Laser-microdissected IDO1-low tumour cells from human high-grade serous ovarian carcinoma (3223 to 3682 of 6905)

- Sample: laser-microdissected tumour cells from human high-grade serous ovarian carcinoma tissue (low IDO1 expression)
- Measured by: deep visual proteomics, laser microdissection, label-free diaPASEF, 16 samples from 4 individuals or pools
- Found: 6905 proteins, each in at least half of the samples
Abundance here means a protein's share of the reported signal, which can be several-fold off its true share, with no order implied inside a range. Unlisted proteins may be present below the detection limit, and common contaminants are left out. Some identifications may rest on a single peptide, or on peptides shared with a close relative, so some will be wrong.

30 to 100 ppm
gene_name	name
AAK1	AP2-associated protein kinase 1
AAMP	Angio-associated migratory cell protein
ACAD10	Acyl-CoA dehydrogenase family member 10
ACTR1B	Beta-centractin
AGT	Angiotensinogen
AHSG	Alpha-2-HS-glycoprotein
AIDA	Axin interactor, dorsalization-associated protein
APP	Amyloid-beta precursor protein
ARFIP2	Arfaptin-2
ARHGAP17	Rho GTPase-activating protein 17
ARMCX3	Armadillo repeat-containing X-linked protein 3
ARVCF	Splicing regulator ARVCF
ASMTL	Probable bifunctional dTTP/UTP pyrophosphatase/methyltransferase protein
ASPSCR1	Tether containing UBX domain for GLUT4
ATG7	Ubiquitin-like modifier-activating enzyme ATG7
BUD31	Protein BUD31 homolog
C4BPA	C4b-binding protein alpha chain
CARMIL1	F-actin-uncapping protein LRRC16A
CCDC43	Coiled-coil domain-containing protein 43
CD82	CD82 antigen
CDC42EP4	Cdc42 effector protein 4
CDK13	Cyclin-dependent kinase 13
CDK16	Cyclin-dependent kinase 16
CDS2	Phosphatidate cytidylyltransferase 2
CFI	Complement factor I
CHD3	Chromodomain-helicase-DNA-binding protein 3
CHEK2	Serine/threonine-protein kinase Chk2
CHL1	Neural cell adhesion molecule L1-like protein
CLMN	Calmin
CLPTM1L	Lipid scramblase CLPTM1L
CLPX	ATP-dependent clpX-like chaperone, mitochondrial
COA4	Cytochrome c oxidase assembly factor 4 homolog, mitochondrial
COG2	Conserved oligomeric Golgi complex subunit 2
COMMD4	COMM domain-containing protein 4
COPS7A	COP9 signalosome complex subunit 7a
CYSTM1	Cysteine-rich and transmembrane domain-containing protein 1
DAP3	Small ribosomal subunit protein mS29
DCAF13	DDB1- and CUL4-associated factor 13
DCAKD	Dephospho-CoA kinase domain-containing protein
DCDC2	Doublecortin domain-containing protein 2
DDB2	DNA damage-binding protein 2
DDX20	Probable ATP-dependent RNA helicase DDX20
DDX51	ATP-dependent RNA helicase DDX51
DERPC	Decreased expression in renal and prostate cancer protein
DGUOK	Deoxyguanosine kinase, mitochondrial
DMAC2L	ATP synthase subunit s, mitochondrial
DZIP1	Cilium assembly protein DZIP1
EIF4G3	Eukaryotic translation initiation factor 4 gamma 3
ENPP4	Bis(5'-adenosyl)-triphosphatase ENPP4
ETFDH	Electron transfer flavoprotein-ubiquinone oxidoreductase, mitochondrial
EXOC3	Exocyst complex component 3
EXOSC10	Exosome complex component 10
FANCI	Fanconi anemia group I protein
FIBP	Acidic fibroblast growth factor intracellular-binding protein
FIS1	Mitochondrial fission 1 protein
FKBP15	FK506-binding protein 15
FNDC3A	Fibronectin type-III domain-containing protein 3A
GALT	Galactose-1-phosphate uridylyltransferase
GCLC	Glutamate--cysteine ligase catalytic subunit
GET4	Golgi to ER traffic protein 4 homolog
GGCX	Vitamin K-dependent gamma-carboxylase
GLRX	Glutaredoxin-1
GOLPH3L	Golgi phosphoprotein 3-like
GOPC	Golgi-associated PDZ and coiled-coil motif-containing protein
GSK3B	Glycogen synthase kinase-3 beta
GTF2A2	Transcription initiation factor IIA subunit 2
GTF2B	Transcription initiation factor IIB
GTF3C4	General transcription factor 3C polypeptide 4
HAX1	HCLS1-associated protein X-1
HCLS1	Hematopoietic lineage cell-specific protein
HDAC2	Histone deacetylase 2
HEXIM2	Protein HEXIM2
HIKESHI	Protein Hikeshi
HINT3	Adenosine 5'-monophosphoramidase HINT3
HSD17B11	Estradiol 17-beta-dehydrogenase 11
IDI1	Isopentenyl-diphosphate Delta-isomerase 1
IGHV3-72	Immunoglobulin heavy variable 3-72
IGHV4-61/IGHV4-39/IGHV4-59/…	Immunoglobulin heavy variable 4-61
IGSF8	Immunoglobulin superfamily member 8
ITGB2	Integrin beta-2
ITPRID2	Protein ITPRID2
JAGN1	Protein jagunal homolog 1
KIAA2013	Uncharacterized protein KIAA2013
KLK10	Kallikrein-10
KRBA1	Protein KRBA1
KRI1	Protein KRI1 homolog
KRTCAP2	Dolichyl-diphosphooligosaccharide--protein glycosyltransferase subunit KCP2
LACTB	Serine beta-lactamase-like protein LACTB, mitochondrial
LRATD2	Protein LRATD2
MAN2B1	Lysosomal alpha-mannosidase
MAN2C1	Alpha-mannosidase 2C1
MCAM	Cell surface glycoprotein MUC18
MCMBP	Mini-chromosome maintenance complex-binding protein
METTL26	Methyltransferase-like 26
MPDU1	Mannose-P-dolichol utilization defect 1 protein
MROH1	Maestro heat-like repeat-containing protein family member 1
MRPL45	Large ribosomal subunit protein mL45
MRPS18A	Large ribosomal subunit protein mL66
MRPS25	Small ribosomal subunit protein mS25
MSRB2	Methionine-R-sulfoxide reductase B2, mitochondrial
MT-ND2	NADH-ubiquinone oxidoreductase chain 2
MT-ND4	NADH-ubiquinone oxidoreductase chain 4
NAA50	N-alpha-acetyltransferase 50
NAGA	Alpha-N-acetylgalactosaminidase
NAPG	Gamma-soluble NSF attachment protein
NFATC2IP	NFATC2-interacting protein
NFKB1	Nuclear factor NF-kappa-B p105 subunit
NT5DC1	5'-nucleotidase domain-containing protein 1
NTMT1	N-terminal Xaa-Pro-Lys N-methyltransferase 1
NUDCD3	NudC domain-containing protein 3
NUDT19	Acyl-coenzyme A diphosphatase NUDT19
NUP58	Nucleoporin p58/p45
NXT2	NTF2-related export protein 2
OASL	2'-5'-oligoadenylate synthase-like protein
OTUD6B	Deubiquitinase OTUD6B
OTULIN	Ubiquitin thioesterase otulin
PALM	Paralemmin-1
PAPOLA	Poly(A) polymerase alpha
PARP4	Protein mono-ADP-ribosyltransferase PARP4
PDP1	[Pyruvate dehydrogenase [acetyl-transferring]]-phosphatase 1, mitochondrial
PDS5B	Sister chromatid cohesion protein PDS5 homolog B
PEX5	Peroxisomal targeting signal 1 receptor
PHF23	PHD finger protein 23
PLG	Plasminogen
PLS3	Plastin-3
POLE3	DNA polymerase epsilon subunit 3
PPM1A	Protein phosphatase 1A
PPP5C	Serine/threonine-protein phosphatase 5
PRKAG1	5'-AMP-activated protein kinase subunit gamma-1
PRPS2	Ribose-phosphate pyrophosphokinase 2
PRR15	Proline-rich protein 15
PTGES2	Prostaglandin E synthase 2
PUDP	Pseudouridine-5'-phosphatase
PXDN	Peroxidasin homolog
QRICH1	Transcriptional regulator QRICH1
RBBP5	Retinoblastoma-binding protein 5
RHOT1	Mitochondrial Rho GTPase 1
RING1	E3 ubiquitin-protein ligase RING1
RNASEH2C	Ribonuclease H2 subunit C
ROCK1	Rho-associated protein kinase 1
RRAS2	Ras-related protein R-Ras2
RUFY2	RUN and FYVE domain-containing protein 2
S100A2	Protein S100-A2
SAP30BP	SAP30-binding protein
SDCBP	Syntenin-1
SFXN3	Sideroflexin-3
SHARPIN	Sharpin
SLC25A33	Solute carrier family 25 member 33
SLC7A5	Large neutral amino acids transporter small subunit 1
SLK	STE20-like serine/threonine-protein kinase
SNUPN	Snurportin-1
SNX15	Sorting nexin-15
SPATA20	Spermatogenesis-associated protein 20
STX10	Syntaxin-10
STX12	Syntaxin-12
STX6	Syntaxin-6
SUDS3	Sin3 histone deacetylase corepressor complex component SDS3
SUPV3L1	ATP-dependent RNA helicase SUPV3L1, mitochondrial
TBC1D24	TBC1 domain family member 24
TFAP2D	Transcription factor AP-2-delta
TFCP2	Alpha-globin transcription factor CP2
TGFBI	Transforming growth factor-beta-induced protein ig-h3
THBS1	Thrombospondin-1
THOP1	Thimet oligopeptidase
TIGAR	Fructose-2,6-bisphosphatase TIGAR
TIMM23	Mitochondrial import inner membrane translocase subunit Tim23
TIMP1	Metalloproteinase inhibitor 1
TMEM106B	Transmembrane protein 106B
TMEM68	DGAT1/2-independent enzyme synthesizing storage lipids
TMOD1	Tropomodulin-1
TOX4	TOX high mobility group box family member 4
TRIM47	E3 ubiquitin-protein ligase TRIM47
TRMT112	Multifunctional methyltransferase subunit TRM112-like protein
TTC4	Tetratricopeptide repeat protein 4
TUBGCP2	Gamma-tubulin complex component 2
UAP1	UDP-N-acetylhexosamine pyrophosphorylase
UBE3A	Ubiquitin-protein ligase E3A
UBXN4	UBX domain-containing protein 4
UNG	Uracil-DNA glycosylase
UPF2	Regulator of nonsense transcripts 2
USP15	Ubiquitin carboxyl-terminal hydrolase 15
USP48	Ubiquitin carboxyl-terminal hydrolase 48
UVRAG	UV radiation resistance-associated gene protein
VCPIP1	Deubiquitinating protein VCPIP1
VPS13C	Intermembrane lipid transfer protein VPS13C
VPS16	Vacuolar protein sorting-associated protein 16 homolog
VPS45	Vacuolar protein sorting-associated protein 45
WDR26	WD repeat-containing protein 26
WDR82	WD repeat-containing protein 82
WNK1	Serine/threonine-protein kinase WNK1
XRN1	5'-3' exoribonuclease 1
YEATS4	YEATS domain-containing protein 4
ZCCHC8	Zinc finger CCHC domain-containing protein 8
ZNHIT2	Zinc finger HIT domain-containing protein 2

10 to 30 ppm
gene_name	protein
AACS	Acetoacetyl-CoA synthetase
AARSD1	Alanyl-tRNA editing protein Aarsd1
ABAT	4-aminobutyrate aminotransferase, mitochondrial
ABCA5	Cholesterol transporter ABCA5
ABI2	Abl interactor 2
ABT1	Activator of basal transcription 1
ADAM17	Disintegrin and metalloproteinase domain-containing protein 17
AFG2A	ATPase family gene 2 protein homolog A
AGPS	Alkyldihydroxyacetonephosphate synthase, peroxisomal
ALDH3B1	Aldehyde dehydrogenase family 3 member B1
AP3D1	AP-3 complex subunit delta-1
APIP	Methylthioribulose-1-phosphate dehydratase
AQP5	Aquaporin-5
ARAF	Serine/threonine-protein kinase A-Raf
ARHGEF7	Rho guanine nucleotide exchange factor 7
ATM	Serine-protein kinase ATM
ATRAID	All-trans retinoic acid-induced differentiation factor
B3GAT3	Galactosylgalactosylxylosylprotein 3-beta-glucuronosyltransferase 3
BAG5	BAG family molecular chaperone regulator 5
BCAS2	Pre-mRNA-splicing factor SPF27
BCL2L13	Bcl-2-like protein 13
BIN1	Myc box-dependent-interacting protein 1
BRD3	Bromodomain-containing protein 3
BRI3BP	BRI3-binding protein
BRK1	Protein BRICK1
BSCL2	Seipin
BTBD9	BTB/POZ domain-containing protein 9
C1QC	Complement C1q subcomponent subunit C
C2CD5	C2 domain-containing protein 5
CA2	Carbonic anhydrase 2
CA8	Carbonic anhydrase-related protein
CBS	Cystathionine beta-synthase
CCDC12	Coiled-coil domain-containing protein 12
CCDC59	Thyroid transcription factor 1-associated protein 26
CCDC88C	Protein Daple
CD14	Monocyte differentiation antigen CD14
CD151	CD151 antigen
CD44	CD44 antigen
CDK7	Cyclin-dependent kinase 7
CELSR1	Cadherin EGF LAG seven-pass G-type receptor 1
CHD8	Chromodomain-helicase-DNA-binding protein 8
CIAO2A	Cytosolic iron-sulfur assembly component 2A
CIB1	Calcium and integrin-binding protein 1
CLIC5	Chloride intracellular channel protein 5
CLN6	Ceroid-lipofuscinosis neuronal protein 6
CNN2	Calponin-2
COA6	Cytochrome c oxidase assembly factor 6 homolog
COMMD9	COMM domain-containing protein 9
COX20	Cytochrome c oxidase assembly protein COX20, mitochondrial
COX6A1	Cytochrome c oxidase subunit 6A1, mitochondrial
CPD	Carboxypeptidase D
CPNE2	Copine-2
CSNK1D	Casein kinase I isoform delta
CTDSPL2	CTD small phosphatase-like protein 2
CWC22	Pre-mRNA-splicing factor CWC22 homolog
CWC27	Spliceosome-associated protein CWC27 homolog
CWF19L1	CWF19-like protein 1
DAGLB	Diacylglycerol lipase-beta
DCAF11	DDB1- and CUL4-associated factor 11
DDA1	DET1- and DDB1-associated protein 1
DDX52	Probable ATP-dependent RNA helicase DDX52
DHODH	Dihydroorotate dehydrogenase (quinone), mitochondrial
DHX36	ATP-dependent DNA/RNA helicase DHX36
DHX57	Putative ATP-dependent RNA helicase DHX57
DIP2B	Disco-interacting protein 2 homolog B
DNAH8	Dynein axonemal heavy chain 8
DOCK9	Dedicator of cytokinesis protein 9
DPF2	Zinc finger protein ubi-d4
DUSP3	Dual specificity protein phosphatase 3
ELOA	Elongin-A
EMSY	BRCA2-interacting transcriptional repressor EMSY
EPB41	Protein 4.1
ERF	ETS domain-containing transcription factor ERF
F2	Prothrombin
FARP1	FERM, ARHGEF and pleckstrin domain-containing protein 1
FHIT	Bis(5'-adenosyl)-triphosphatase
FLYWCH2	FLYWCH family member 2
FXYD3	FXYD domain-containing ion transport regulator 3
GAPVD1	GTPase-activating protein and VPS9 domain-containing protein 1
GATA6	Transcription factor GATA-6
GBA1	Lysosomal acid glucosylceramidase
GEMIN2	Gem-associated protein 2
GGA1	ADP-ribosylation factor-binding protein GGA1
GGPS1	Geranylgeranyl pyrophosphate synthase
GGT7	Glutathione hydrolase 7
GIGYF2	GRB10-interacting GYF protein 2
GIT1	ARF GTPase-activating protein GIT1
GM2A	Ganglioside GM2 activator
GNAQ	Guanine nucleotide-binding protein G(q) subunit alpha
GOLGA5	Golgin subfamily A member 5
GPX8	Probable glutathione peroxidase 8
GSDMA	Gasdermin-A
GSKIP	GSK3B-interacting protein
GSTT1	Glutathione S-transferase theta-1
GTF3C5	General transcription factor 3C polypeptide 5
H1-2	Histone H1.2
HARS2	Histidine--tRNA ligase, mitochondrial
HDAC7	Histone deacetylase 7
HDDC2	5'-deoxynucleotidase HDDC2
HLA-DOA	HLA class II histocompatibility antigen, DO alpha chain
HMG20A	High mobility group protein 20A
HS1BP3	HCLS1-binding protein 3
HSD17B7	3-keto-steroid reductase/17-beta-hydroxysteroid dehydrogenase 7
IGFBP7	Insulin-like growth factor-binding protein 7
INTS5	Integrator complex subunit 5
INTS8	Integrator complex subunit 8
IPO8	Importin-8
IRF6	Interferon regulatory factor 6
ISCA2	Iron-sulfur cluster assembly 2 homolog, mitochondrial
KCMF1	E3 ubiquitin-protein ligase KCMF1
KGD4	Alpha-ketoglutarate dehydrogenase component 4
LEO1	RNA polymerase-associated protein LEO1
LMO7	LIM domain only protein 7
LPCAT4	Lysophospholipid acyltransferase LPCAT4
LPIN1	Phosphatidate phosphatase LPIN1
LRRC41	Leucine-rich repeat-containing protein 41
LUM	Lumican
LYSMD2	LysM and putative peptidoglycan-binding domain-containing protein 2
MAOA	Amine oxidase [flavin-containing] A
MAP3K4	Mitogen-activated protein kinase kinase kinase 4
MAPK13	Mitogen-activated protein kinase 13
MATN2	Matrilin-2
MBD2	Methyl-CpG-binding domain protein 2
MECP2	Methyl-CpG-binding protein 2
METAP1	Methionine aminopeptidase 1
METTL14	N(6)-adenosine-methyltransferase non-catalytic subunit METTL14
MGST1	Microsomal glutathione S-transferase 1
MINPP1	Multiple inositol polyphosphate phosphatase 1
MIOS	GATOR2 complex protein MIOS
MKRN2	E3 ubiquitin-protein ligase makorin-2
MNDA	Myeloid cell nuclear differentiation antigen
MOB4	MOB-like protein phocein
MPG	DNA-3-methyladenine glycosylase
MRPL3	Large ribosomal subunit protein uL3m
MRPS31	Small ribosomal subunit protein mS31
MSH3	DNA mismatch repair protein Msh3
MSTO1	Protein misato homolog 1
MTM1	Myotubularin
MTOR	Serine/threonine-protein kinase mTOR
NCAPD2	Condensin complex subunit 1
NCBP2AS2	Protein NCBP2AS2
NCBP3	Nuclear cap-binding protein subunit 3
NDRG2	Protein NDRG2
NDUFA3	NADH dehydrogenase [ubiquinone] 1 alpha subcomplex subunit 3
NDUFB8	NADH dehydrogenase [ubiquinone] 1 beta subcomplex subunit 8, mitochondrial
NDUFS6	NADH dehydrogenase [ubiquinone] iron-sulfur protein 6, mitochondrial
NELFA	Negative elongation factor A
NEMF	Ribosome quality control complex subunit NEMF
NFU1	NFU1 iron-sulfur cluster scaffold homolog, mitochondrial
NHLRC2	NHL repeat-containing protein 2
NIPBL	Nipped-B-like protein
NMRAL1	NmrA-like family domain-containing protein 1
NOP14	Nucleolar protein 14
NQO2	Ribosyldihydronicotinamide dehydrogenase [quinone]
NSA2	Ribosome biogenesis protein NSA2 homolog
NUP43	Nucleoporin Nup43
PCBD2	Pterin-4-alpha-carbinolamine dehydratase 2
PCM1	Pericentriolar material 1 protein
PCYOX1L	Prenylcysteine oxidase 1-like
PDK3	[Pyruvate dehydrogenase (acetyl-transferring)] kinase isozyme 3, mitochondrial
PDLIM7	PDZ and LIM domain protein 7
PELO	Protein pelota homolog
PERP	p53 apoptosis effector related to PMP-22
PGGT1B	Geranylgeranyl transferase type-1 subunit beta
PHF3	PHD finger protein 3
PHKG2	Phosphorylase b kinase gamma catalytic chain, liver/testis isoform
PIGX	GPI alpha-1,4-mannosyltransferase I, stabilizing subunit
PIK3R4	Phosphoinositide 3-kinase regulatory subunit 4
PIP4K2A	Phosphatidylinositol 5-phosphate 4-kinase type-2 alpha
PNPLA8	Calcium-independent phospholipase A2-gamma
POFUT2	GDP-fucose protein O-fucosyltransferase 2
POLB	DNA polymerase beta
POU2F1	POU domain, class 2, transcription factor 1
PPP1R3G	Protein phosphatase 1 regulatory subunit 3G
PPP2R5D	Serine/threonine-protein phosphatase 2A 56 kDa regulatory subunit delta isoform
PPP4R1	Serine/threonine-protein phosphatase 4 regulatory subunit 1
PRKCZ	Protein kinase C zeta type
PRPF38A	Pre-mRNA-splicing factor 38A
PRPSAP2	Phosphoribosyl pyrophosphate synthase-associated protein 2
PRRC2C	Protein PRRC2C
PSMG2	Proteasome assembly chaperone 2
PTPN12	Tyrosine-protein phosphatase non-receptor type 12
PTPRK	Receptor-type tyrosine-protein phosphatase kappa
PWP1	Periodic tryptophan protein 1 homolog
PXMP2	Peroxisomal membrane protein 2
QPCTL	Glutaminyl-peptide cyclotransferase-like protein
QSOX1	Sulfhydryl oxidase 1
RAB9A	Ras-related protein Rab-9A
RABEP2	Rab GTPase-binding effector protein 2
RABGGTB	Geranylgeranyl transferase type-2 subunit beta
RANBP9	Ran-binding protein 9
RBM7	RNA-binding protein 7
RCN3	Reticulocalbin-3
RDH13	Retinol dehydrogenase 13
RFTN1	Raftlin
RFX1	MHC class II regulatory factor RFX1
RNF2	E3 ubiquitin-protein ligase RING2
RNF31	E3 ubiquitin-protein ligase RNF31
RPP40	Ribonuclease P protein subunit p40
RRAGC	Ras-related GTP-binding protein C
RRM1	Ribonucleoside-diphosphate reductase large subunit
RRP36	Ribosomal RNA processing protein 36 homolog
RTTN	Rotatin
SCFD2	Sec1 family domain-containing protein 2
SCPEP1	Retinoid-inducible serine carboxypeptidase
SDC4	Syndecan-4
SDF2L1	Stromal cell-derived factor 2-like protein 1
SEC24A	Protein transport protein Sec24A
SELENOT	Thioredoxin reductase-like selenoprotein T
SEMG2	Semenogelin-2
SENP8	Sentrin-specific protease 8
SLC25A40	Mitochondrial glutathione transporter SLC25A40
SLC30A9	Proton-coupled zinc antiporter SLC30A9, mitochondrial
SLC34A2	Sodium-dependent phosphate transport protein 2B
SLX9	Ribosome biogenesis protein SLX9 homolog
SMARCA1	SWI/SNF-related matrix-associated actin-dependent regulator of chromatin subfamily A member 1
SMC6	Structural maintenance of chromosomes protein 6
SNTB1	Beta-1-syntrophin
SPATS2L	SPATS2-like protein
SPIN1	Spindlin-1
STAU2	Double-stranded RNA-binding protein Staufen homolog 2
STEAP3	Metalloreductase STEAP3
SYAP1	Synapse-associated protein 1
TATDN1	Deoxyribonuclease TATDN1
TCEA3	Transcription elongation factor A protein 3
TCEAL5/TCEAL3	Transcription elongation factor A protein-like 5
TEAD1	Transcriptional enhancer factor TEF-1
TEKT5	Tektin-5
TIMM22	Mitochondrial import inner membrane translocase subunit Tim22
TK1	Thymidine kinase, cytosolic
TMEM128	Transmembrane protein 128
TMEM214	Transmembrane protein 214
TMEM59	Transmembrane protein 59
TMEM70	Transmembrane protein 70, mitochondrial
TMPRSS9	Transmembrane protease serine 9
TNC	Tenascin
TNS1	Tensin-1
TOMM22	Mitochondrial import receptor subunit TOM22 homolog
TRIM56	E3 ubiquitin-protein ligase TRIM56
TRIP11	Thyroid receptor-interacting protein 11
TRIP4	Activating signal cointegrator 1
TRMT1L	tRNA (guanine(27)-N(2))-dimethyltransferase
TSEN34	tRNA-splicing endonuclease subunit Sen34
TUBB2A	Tubulin beta-2A chain
TYK2	Non-receptor tyrosine-protein kinase TYK2
UBFD1	Ubiquitin domain-containing protein UBFD1
UBP1	Upstream-binding protein 1
UBQLN2	Ubiquilin-2
USP8	Ubiquitin carboxyl-terminal hydrolase 8
UTP11	Probable U3 small nucleolar RNA-associated protein 11
VIPAS39	Spermatogenesis-defective protein 39 homolog
VPS11	Vacuolar protein sorting-associated protein 11 homolog
VPS35L	VPS35 endosomal protein-sorting factor-like
VTI1B	Vesicle transport through interaction with t-SNAREs homolog 1B
WBP2	WW domain-binding protein 2
WDR45B	WD repeat domain phosphoinositide-interacting protein 3
WIPF2	WAS/WASL-interacting protein family member 2
WIPI2	WD repeat domain phosphoinositide-interacting protein 2
WT1	Wilms tumor protein
YBX2	Y-box-binding protein 2
YTHDC2	3'-5' RNA helicase YTHDC2
YTHDF3	YTH domain-containing family protein 3
ZC3H4	Zinc finger CCCH domain-containing protein 4
ZGPAT	Zinc finger CCCH-type with G patch domain-containing protein
ZMYND8	MYND-type zinc finger-containing chromatin reader ZMYND8
ZNF22	Zinc finger protein 22